Pseudomonas aeruginosa PA4400, 8-oxo-dGTP diphosphatase [Q9HW06]

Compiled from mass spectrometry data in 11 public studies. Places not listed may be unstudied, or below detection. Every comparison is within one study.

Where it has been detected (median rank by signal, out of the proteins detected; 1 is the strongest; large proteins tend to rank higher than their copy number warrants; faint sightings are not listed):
cultured cells: #760 of 2800 (9 studies, middle half 600 to 1000)
intracellular in epithelial cells (Pseudomonas aeruginosa with Homo sapiens): #1100 of 4200 (1 study)
cultured cells (Pseudomonas aeruginosa with Pseudomonas phage phiKZ): #1100 of 3000 (2 studies, 760 to 1500)
cultured cells (Pseudomonas aeruginosa with Pseudomonas phage WCHPA-P1): #2000 of 3400 (1 study)